Title: Metabolites identified in Fuzhuan brick dark tea (Camellia sinensis)

Fuzhuan is a Chinese dark brick tea whose processing includes a 'flowering' stage in which fungi, chiefly Eurotium cristatum, grow through the compressed Camellia sinensis leaves. Teas from different factories and storage ages were profiled by liquid chromatography with tandem mass spectrometry, with compounds named by library matching of fragment spectra.

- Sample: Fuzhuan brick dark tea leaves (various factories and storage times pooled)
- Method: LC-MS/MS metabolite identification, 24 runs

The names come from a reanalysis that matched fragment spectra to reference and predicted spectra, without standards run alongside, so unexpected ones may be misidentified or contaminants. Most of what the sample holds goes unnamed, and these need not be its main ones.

- Gallic acid [found in 24 of 24 runs]
- Glycerophosphocholine [found in 24 of 24 runs]
- Quinic acid [found in 24 of 24 runs]
- Glutamic acid [found in 23 of 24 runs]
- Guanine [found in 23 of 24 runs]
- Arginine [found in 20 of 24 runs]
- Aspartic acid [found in 11 of 24 runs]
- 4-Guanidinobutanoic acid [found in 10 of 24 runs]
- Epicatechin [found in 9 of 24 runs]
- Loliolide [found in 9 of 24 runs]
- Tryptophan [found in 8 of 24 runs]
- Teadenol A [found in 5 of 24 runs]
- Dihydroactinidiolide [found in 2 of 24 runs]

Epicatechin, a tea catechin, appears alongside teadenol A, a catechin derivative known to form during microbial fermentation of tea. Dihydroactinidiolide and loliolide are carotenoid breakdown products that contribute to tea aroma. The list reflects library-matchable compounds only, and most of the leaf's major metabolites are absent from it.